# Triticum aestivum AAA+ ATPase domain-containing protein (LOC123145806)

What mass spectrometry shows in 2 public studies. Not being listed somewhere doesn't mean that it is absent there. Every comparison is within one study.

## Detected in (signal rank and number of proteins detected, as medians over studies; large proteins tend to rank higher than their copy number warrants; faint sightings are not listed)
root; #290 of 6100 (1 study)
leaf; #430 of 4100 (1 study)

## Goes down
drought (20% PEG-6000, 8 days) vs control, in leaves of hydroponically grown wheat seedlings (cultivar Leningradskaya 6): 1.4x (n=3)